**APCS, Serum amyloid P-component, Bos taurus**

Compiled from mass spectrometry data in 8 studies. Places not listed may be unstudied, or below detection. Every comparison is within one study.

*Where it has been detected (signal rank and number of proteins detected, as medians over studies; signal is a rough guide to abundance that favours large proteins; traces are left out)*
- rumen wall | #210 of 560 (1 study)
- blood plasma | #150 of 260 (1 study)
- cumulus cells | #510 of 2100 (1 study)
- liver | #440 of 720 (1 study)
- corpus luteum | #780 of 1700 (1 study)
- kidney | #2300 of 5200 (1 study)
- myoblasts | #2600 of 4800 (1 study)

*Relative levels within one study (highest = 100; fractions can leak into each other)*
- ovarian medulla decellularized extracellular matrix 100, ovarian cortex decellularized extracellular matrix 75, endometrium decellularized extracellular matrix 48, oviduct decellularized extracellular matrix 34

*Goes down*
- pregnancy month >7 vs month 1-2 — corpus luteum of German Fleckvieh dairy cows — 2-fold (n=8)
- heat inactivation after EV depletion vs no heat inactivation — small extracellular vesicles isolated by ultracentrifugation from foetal bovine serum — 2.9-fold (n=3)
- heat inactivation after EV depletion vs heat inactivation before EV depletion — small extracellular vesicles isolated by ultracentrifugation from foetal bovine serum — 7.6-fold (n=3)